**nars2 (asparagine--tRNA ligase) in Danio rerio [ENSDARP00000085172]**

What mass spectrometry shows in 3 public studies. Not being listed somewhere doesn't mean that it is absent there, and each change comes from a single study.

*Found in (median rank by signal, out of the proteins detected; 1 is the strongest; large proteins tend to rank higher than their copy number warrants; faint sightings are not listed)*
* ventricle; no. 2300 of 5000 (1 study)
* atrium; no. 2900 of 5300 (1 study)
* PAC2 cells; no. 3300 of 6400 (1 study)
* sperm; no. 3300 of 4700 (1 study)